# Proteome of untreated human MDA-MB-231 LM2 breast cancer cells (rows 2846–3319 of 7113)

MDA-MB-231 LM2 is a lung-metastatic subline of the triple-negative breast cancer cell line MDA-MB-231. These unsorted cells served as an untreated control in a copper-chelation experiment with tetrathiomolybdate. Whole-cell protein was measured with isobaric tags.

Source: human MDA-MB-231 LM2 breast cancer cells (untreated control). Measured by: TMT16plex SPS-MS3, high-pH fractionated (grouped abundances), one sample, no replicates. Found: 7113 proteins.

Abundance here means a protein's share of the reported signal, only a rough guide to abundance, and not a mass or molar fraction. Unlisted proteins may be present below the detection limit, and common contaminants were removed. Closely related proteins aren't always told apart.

ARPC3: 96 ppm; PAFAH1B3: 96 ppm; STK39: 96 ppm; POLR1B: 96 ppm; ASCC1: 96 ppm; PHYHD1: 96 ppm; ZC3H13: 96 ppm; TXNDC12: 96 ppm; WBP4: 96 ppm; BLTP3B: 96 ppm; LSM2: 96 ppm; SGPL1: 96 ppm; ELOB: 96 ppm; COPS7B: 96 ppm; TOE1: 96 ppm; PPIH: 96 ppm; GGA1: 96 ppm; CDK17: 96 ppm; CSTF1: 96 ppm; MYDGF: 96 ppm; PITRM1: 96 ppm; YES1: 96 ppm; PAIP1: 96 ppm; U2AF1: 96 ppm; STBD1: 96 ppm; TCEAL4: 95 ppm; PPIL3: 95 ppm; RAP1B: 95 ppm; ERI3: 95 ppm.
NUDCD3: 95 ppm; EPN2: 95 ppm; MOB1B: 95 ppm; TIMP2: 95 ppm; ECHDC1: 95 ppm; DNAAF2: 95 ppm; DCP1A: 95 ppm; UBFD1: 95 ppm; SNAP23: 95 ppm; SIPA1: 95 ppm; DIABLO: 95 ppm; CETN2: 95 ppm; SCRN3: 95 ppm; POLR2G: 95 ppm; ADPRS: 95 ppm; CASK: 95 ppm; CTBP1: 95 ppm; SCAMP1: 95 ppm; ERRFI1: 95 ppm; ANAPC5: 95 ppm; SH2B3: 95 ppm; BIN3: 94 ppm; NLE1: 94 ppm; TMED5: 94 ppm; C1GALT1C1: 94 ppm; RRP8: 94 ppm; ADI1: 94 ppm; ACAD9: 94 ppm; SCLT1: 94 ppm.
METTL16: 94 ppm; cDNA FLJ60124, highly similar to Mitochondrial dicarboxylate carrier (B4DLN1): 94 ppm; EPN1: 94 ppm; YTHDC1: 94 ppm; ENG: 94 ppm; SEMA4B: 94 ppm; KIF13A: 94 ppm; TDRD3: 94 ppm; SNRPA1: 94 ppm; MORF4L2: 94 ppm; THYN1: 93 ppm; CCDC9B: 93 ppm; RNF31: 93 ppm; ACYP2: 93 ppm; NBR1: 93 ppm; MIER1: 93 ppm; CTDSPL2: 93 ppm; TJAP1: 93 ppm; SHROOM2: 93 ppm; GPR108: 93 ppm; DSN1: 93 ppm; UBE2E3: 93 ppm; TCP11L1: 93 ppm; CENPC: 93 ppm; TRAM2: 93 ppm; DNAJC11: 93 ppm; VTA1: 93 ppm; IP6K1: 93 ppm; RPUSD2: 93 ppm.
NSMAF: 93 ppm; MAP4K4: 93 ppm; HSP90AB4P: 93 ppm; TSFM: 93 ppm; XXYLT1: 93 ppm; SBF2: 93 ppm; DARS2: 93 ppm; MVB12A: 93 ppm; ISG15: 93 ppm; OSBPL9: 93 ppm; KIDINS220: 93 ppm; RSRC2: 93 ppm; MANF: 93 ppm; TRIM16: 93 ppm; ARFGEF1: 92 ppm; SCAF1: 92 ppm; BRD2: 92 ppm; YJU2: 92 ppm; RBM4: 92 ppm; OTUB1: 92 ppm; TAF2: 92 ppm; RAB34: 92 ppm; RNF14: 92 ppm; PTDSS2: 92 ppm; TMEM263: 92 ppm; SAP18: 92 ppm; CNPY4: 92 ppm; GINS3: 92 ppm; RANBP9: 92 ppm.
TTI2: 92 ppm; POLR1D: 92 ppm; RPS6KA4: 92 ppm; MAD2L1: 92 ppm; NOP16: 92 ppm; ZEB1: 92 ppm; ATP2B4: 92 ppm; QSOX1: 92 ppm; ZNF281: 92 ppm; USP33: 92 ppm; PIK3C2A: 92 ppm; S100A13: 92 ppm; AKR1C3: 92 ppm; NCK1: 92 ppm; TIAL1: 92 ppm; ATL2: 91 ppm; RPL13: 91 ppm; SAP30BP: 91 ppm; PLK1: 91 ppm; THBD: 91 ppm; ELOVL5: 91 ppm; PATL1: 91 ppm; GCFC2: 91 ppm; Dihydropyrimidinase-like 2 (Q86U75): 91 ppm; OSBPL10: 91 ppm; MORC3: 91 ppm; SELENBP1: 91 ppm; TFCP2: 91 ppm; POU2F1: 91 ppm.
OSMR: 91 ppm; ELL: 91 ppm; NDRG3: 91 ppm; SMAD3: 91 ppm; DTD1: 91 ppm; TFAM: 91 ppm; MRPS28: 91 ppm; EMD: 91 ppm; ARFIP2: 91 ppm; DLG5: 90 ppm; NECAP2: 90 ppm; ZGPAT: 90 ppm; VPS33A: 90 ppm; ATP6AP1: 90 ppm; KIN: 90 ppm; SREK1: 90 ppm; ERCC3: 90 ppm; EML3: 90 ppm; PIH1D1: 90 ppm; AK3: 90 ppm; ALKBH5: 90 ppm; PGM2L1: 90 ppm; HMGN2: 90 ppm; DPH5: 90 ppm; MOCOS: 90 ppm; STAU2: 90 ppm; MTA3: 90 ppm; CBR3: 90 ppm; VPS28: 90 ppm.
POLR3A: 90 ppm; WRAP53: 90 ppm; SECISBP2L: 89 ppm; CUTA: 89 ppm; SOD2: 89 ppm; RSBN1L: 89 ppm; ARL3: 89 ppm; ELMOD2: 89 ppm; ARMCX3: 89 ppm; RAP2C: 89 ppm; HEATR5B: 89 ppm; MLPH: 89 ppm; KIF7: 89 ppm; STRIP1: 89 ppm; NUPL1: 89 ppm; IMPDH1: 89 ppm; PHF5A: 89 ppm; TANC1: 89 ppm; HEBP1: 89 ppm; RBM19: 89 ppm; STX12: 89 ppm; PDE8A: 89 ppm; EXOSC3: 89 ppm; MYL6B: 89 ppm; CLP1: 89 ppm; GBP2: 89 ppm; ACOT8: 89 ppm; SLC35B2: 89 ppm; GNPDA2: 89 ppm.
MRC2: 89 ppm; ESPL1: 88 ppm; ANKZF1: 88 ppm; RAB9A: 88 ppm; TXLNG: 88 ppm; SIRT1: 88 ppm; FNDC3A: 88 ppm; RNF123: 88 ppm; AP1S2: 88 ppm; EXOC6B: 88 ppm; DNAJB4: 88 ppm; UBAP1: 88 ppm; KCMF1: 88 ppm; RMND5A: 88 ppm; DBR1: 88 ppm; DPM1: 88 ppm; CSGALNACT2: 88 ppm; CEP43: 88 ppm; EZH2: 88 ppm; UBE2G1: 88 ppm; DAG1: 88 ppm; APTX: 87 ppm; MRTFB: 87 ppm; MICU2: 87 ppm; PIP5K1A: 87 ppm; EIF4H: 87 ppm; SPINT2: 87 ppm; VPS16: 87 ppm; NFYC: 87 ppm.
GAA: 87 ppm; WDR73: 87 ppm; TRIM21: 87 ppm; INPP5F: 87 ppm; STN1: 87 ppm; Epididymis secretory sperm binding protein (A0A384MR07): 87 ppm; TMED4: 87 ppm; MORC2: 87 ppm; STRN4: 87 ppm; GPX8: 87 ppm; CRIM1: 87 ppm; PSMB3: 87 ppm; KDM2A: 87 ppm; PSMG2: 87 ppm; DLG3: 87 ppm; HEATR7A: 87 ppm; ANKS1A: 87 ppm; ABLIM3: 87 ppm; TXNL4A: 87 ppm; KATNB1: 87 ppm; RRP9: 87 ppm; ARPC5L: 87 ppm; BAX: 87 ppm; ZNF131: 87 ppm; GTPBP10: 87 ppm; ANO6: 86 ppm; CNOT11: 86 ppm; IRAK4: 86 ppm; BRD3: 86 ppm.
GTPBP1: 86 ppm; PRUNE1: 86 ppm; EHMT1: 86 ppm; MASTL: 86 ppm; RPL28: 86 ppm; SHC1: 86 ppm; TGFBI: 86 ppm; CASP4: 86 ppm; RPL38: 86 ppm; PKP4: 86 ppm; PGAM5: 86 ppm; AGPAT3: 86 ppm; ASPSCR1: 86 ppm; GINS2: 86 ppm; UHRF2: 86 ppm; NRBP1: 86 ppm; ACAA1: 86 ppm; APOBEC3G: 86 ppm; TNC: 85 ppm; MPP5: 85 ppm; PIKFYVE: 85 ppm; HIBCH: 85 ppm; POLE3: 85 ppm; SEC22B: 85 ppm; FKBP14: 85 ppm; ERLEC1: 85 ppm; RPLP1: 85 ppm; DMAP1: 85 ppm; PFDN1: 85 ppm.
CTSC: 85 ppm; LEO1: 85 ppm; GRN: 85 ppm; NRBF2: 85 ppm; VPS4B: 85 ppm; ARHGDIA: 85 ppm; POLR1F: 85 ppm; PRKAB1: 85 ppm; VPS8: 85 ppm; TMEM109: 85 ppm; DCUN1D5: 85 ppm; EHHADH: 84 ppm; LXN: 84 ppm; RAB27A: 84 ppm; POLA1: 84 ppm; FAM98A: 84 ppm; CTPS2: 84 ppm; FDFT1: 84 ppm; TRIM47: 84 ppm; PDCD10: 84 ppm; RIMOC1: 84 ppm; RTN3: 84 ppm; C9orf41: 84 ppm; GIPC1: 84 ppm; EMSY: 84 ppm; WIPF2: 84 ppm; SFXN3: 84 ppm; PPP2R5C: 84 ppm; VAMP7: 84 ppm.
UGT8: 84 ppm; ZNF462: 84 ppm; TERF2IP: 84 ppm; GNB1: 83 ppm; PPIG: 83 ppm; DHRS7: 83 ppm; OTULIN: 83 ppm; FAR1: 83 ppm; MSRA: 83 ppm; ZMYM2: 83 ppm; PDLIM4: 83 ppm; ODF2: 83 ppm; VWA9: 83 ppm; EXOSC7: 83 ppm; USF1: 83 ppm; PTDSS1: 83 ppm; C18orf8: 83 ppm; PAK1IP1: 83 ppm; PPT1: 83 ppm; NOL10: 83 ppm; DPAGT1: 83 ppm; CUL7: 83 ppm; IRAK1: 83 ppm; CRELD1: 83 ppm; ISY1: 83 ppm; FLYWCH2: 83 ppm; SMYD2: 83 ppm; CCNL2: 83 ppm; PDZD11: 82 ppm.
BEND3: 82 ppm; POTEI: 82 ppm; LARS2: 82 ppm; NCOA5: 82 ppm; RDH11: 82 ppm; NSMCE3: 82 ppm; SLC7A5: 82 ppm; RPL29: 82 ppm; MEN1: 82 ppm; PDAP1: 82 ppm; PHLDB1: 82 ppm; TDRD7: 82 ppm; USP22: 82 ppm; UBE2Z: 82 ppm; PI4KB: 82 ppm; PDCL3: 82 ppm; TOP3B: 82 ppm; PDLIM3: 82 ppm; RAB32: 81 ppm; SCARB2: 81 ppm; PIAS1: 81 ppm; DDX39A: 81 ppm; AKAP17A: 81 ppm; SUCLG1: 81 ppm; UBXN1: 81 ppm; ANKMY2: 81 ppm; TRNT1: 81 ppm; ATL1: 81 ppm; PGRMC1: 81 ppm.
TLK1: 81 ppm; CRACR2A: 81 ppm; ALG1: 81 ppm; ECI2: 81 ppm; RAB1B: 81 ppm; CANT1: 81 ppm; HOMER3: 81 ppm; SMPD4: 81 ppm; GID8: 81 ppm; STOML2: 81 ppm; SPC25: 80 ppm; THG1L: 80 ppm; BIRC5: 80 ppm; SNX30: 80 ppm; NEK7: 80 ppm; COG5: 80 ppm; RAB5B: 80 ppm; ZBTB1: 80 ppm; GSK3A: 80 ppm; BRK1: 80 ppm; NSA2: 80 ppm; RPP30: 80 ppm; TXNDC9: 80 ppm; URGCP: 80 ppm; MCCC2: 80 ppm; SNRPE: 80 ppm; TERF2: 80 ppm; APOA1BP: 80 ppm; USP4: 80 ppm.
MGST1: 80 ppm; ZNF280C: 80 ppm; DUS2: 79 ppm; PPP4C: 79 ppm; POLDIP2: 79 ppm; IREB2: 79 ppm; NDUFV2: 79 ppm; SERPINB8: 79 ppm; RIN1: 79 ppm; AKT1S1: 79 ppm; SKIC3: 79 ppm; PACS1: 79 ppm; TRIM26: 79 ppm; SNX4: 79 ppm; SYNJ1: 79 ppm; SLAIN2: 79 ppm; GCLM: 79 ppm; PPIL2: 79 ppm; APRT: 79 ppm; RPS20: 79 ppm; DAPK3: 79 ppm; RNGTT: 79 ppm; HMGCL: 79 ppm; GINS4: 79 ppm; HEATR5A: 79 ppm; TRIM38: 79 ppm; UTP15: 79 ppm; SMTN: 79 ppm; SAP130: 79 ppm.
PUS1: 79 ppm; MED15: 78 ppm; MAGT1: 78 ppm; PTBP3: 78 ppm; MIF: 78 ppm; BCAS3: 78 ppm; NTMT1: 78 ppm; SRBD1: 78 ppm; ZFP91: 78 ppm; PXK: 78 ppm; VAPB: 78 ppm; RSBN1: 78 ppm; KDM4B: 78 ppm; FAM234A: 78 ppm; PLCB1: 78 ppm; ABHD16A: 78 ppm; SLC20A1: 78 ppm; TRIR: 78 ppm; MNAT1: 78 ppm; RAB13: 78 ppm; TIMM50: 78 ppm; SH3GLB1: 78 ppm; WASF1: 78 ppm; TAF6: 78 ppm; DENND4C: 78 ppm; TK1: 78 ppm; SPRY1: 78 ppm; AMOTL1: 77 ppm; ZNF622: 77 ppm.
EIF1AD: 77 ppm; CBL: 77 ppm; NEK6: 77 ppm; AHR: 77 ppm; LIMD1: 77 ppm; INTS9: 77 ppm; HAGH: 77 ppm; NDUFA4: 77 ppm; CALM2: 77 ppm; SLC16A6: 77 ppm.